## Mus musculus Mast1 – Microtubule-associated serine/threonine-protein kinase 1

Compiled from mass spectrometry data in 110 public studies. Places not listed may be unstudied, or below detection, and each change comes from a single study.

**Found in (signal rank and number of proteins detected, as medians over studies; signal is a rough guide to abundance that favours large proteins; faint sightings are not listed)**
* thalamus | no. 1400 of 8800 (1 study)
* MIN6 cells | no. 1900 of 8300 (1 study)
* cultured hippocampal neurons | no. 1800 of 4400 (1 study)
* prefrontal cortex | no. 2200 of 6200 (3 studies, 1400 to 2900)
* cortical neurons (Mus musculus with West Nile virus) | no. 2100 of 4800 (1 study)
* spinal cord | no. 2200 of 5300 (2 studies, 2100 to 2300)
* primary neurons | no. 3000 of 9200 (1 study)
* midbrain | no. 2200 of 5100 (1 study)
* brain | no. 2400 of 5900 (30 studies, middle half 1900 to 3100)
* cerebral cortex | no. 2600 of 6500 (8 studies, middle half 2200 to 3200)
* striatum | no. 2500 of 5700 (7 studies, 980 to 3900)
* neocortex | no. 2400 of 5100 (1 study)
* cortical neurons | no. 2700 of 5800 (6 studies, 1600 to 3700)
* ventral tegmental area | no. 2000 of 3200 (1 study)
* retina | no. 2900 of 6100 (5 studies, 1600 to 5300)
* hippocampus | no. 2700 of 5300 (20 studies, middle half 2500 to 3400)
* hippocampal neurons | no. 3200 of 7300 (2 studies, 2800 to 3700)
* embryonic cerebral cortex | no. 3000 of 6200 (2 studies, 2700 to 3400)
* hypothalamus | no. 3200 of 6300 (5 studies, 1500 to 3700)
* dorsal root ganglion | no. 3900 of 8800 (2 studies, 3800 to 3900)
* olfactory bulb | no. 3100 of 5200 (2 studies, 2300 to 3900)
* cerebellum | no. 3600 of 6600 (5 studies, 2400 to 4000)
* frontal cortex | no. 3300 of 5400 (2 studies, 2800 to 3800)
* cortex | no. 4300 of 6700 (1 study)
* pancreatic islets | no. 5300 of 8500 (2 studies, 5100 to 5500)
* gonadal white adipocytes | no. 5200 of 7600 (1 study)

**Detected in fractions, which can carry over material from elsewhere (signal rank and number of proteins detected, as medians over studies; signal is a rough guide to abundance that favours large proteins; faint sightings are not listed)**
* cerebral cortex, synaptoneurosomes | no. 1400 of 8600 (1 study)

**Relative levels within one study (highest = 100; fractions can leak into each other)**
* brain 100, kidney 20, liver 13
* brain 100, liver 55, kidney 37

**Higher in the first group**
* E15.5 vs E14 — neocortex lysate of CD-1 mice — 2.2× (n=3)
* miR-29a LNA antagomir vs scrambled LNA, group S — visual cortex of adult mice — 8.6× (n=4)

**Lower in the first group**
* beta-cell Vps41 knockout vs floxed control — pancreatic islets of female mice — 1.8× (n=3)
* Mfn2 knockout vs control, at 8 weeks — YFP-high sorted Purkinje neurons of mice — 1.9× (n=3)

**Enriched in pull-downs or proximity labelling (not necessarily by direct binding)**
* EGFP-MAST1 truncation mast27 pull-down vs EGFP alone — GFP-Trap pull-downs from human HEK293 cells overexpressing EGFP-tagged constructs — 260× (n=3)
* EGFP-MAST1 truncation mast116 pull-down vs EGFP alone — GFP-Trap pull-downs from human HEK293 cells overexpressing EGFP-tagged constructs — 250× (n=3)
* EGFP-MAST1 truncation mast168 pull-down vs EGFP alone — GFP-Trap pull-downs from human HEK293 cells overexpressing EGFP-tagged constructs — 230× (n=3)

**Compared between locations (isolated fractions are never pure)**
* kidney vs brain — Mus musculus — 5.1× lower (n=2)
* kidney vs brain — Mus musculus — 2.7× lower (n=2)
* liver vs brain — Mus musculus — 7.4× lower (n=2)
* liver vs brain — Mus musculus — 1.8× lower (n=2)

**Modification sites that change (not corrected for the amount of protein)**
* S1260 phosphorylation (Q9R1L5): high KCl (56 mM, 5 min) vs low KCl (5.6 mM, 5 min) — cultured hippocampal neurons from mouse embryos (DIV21) — 1.6× lower (n=4)
* S1501 phosphorylation (Q9R1L5): TrkC D240A;D242A knock-in vs wild type — cortex of 4-6 week-old mice — 1.4× higher (n=4)
* S1501 phosphorylation (Q9R1L5): TrkC D240A;D242A knock-in vs wild type — hippocampus of 4-week-old mice — 1.5× higher (n=4)
* S772 phosphorylation (Q9R1L5): high KCl (56 mM, 5 min) vs low KCl (5.6 mM, 5 min) — cultured hippocampal neurons from mouse embryos (DIV21) — 2.7× lower (n=4)
* S772 phosphorylation (Q9R1L5): pilocarpine-induced status epilepticus vs mock treatment, both 4 h after, diazepam given to both — hippocampus of adult male C57BL/6N mice — 1.4× lower (n=4)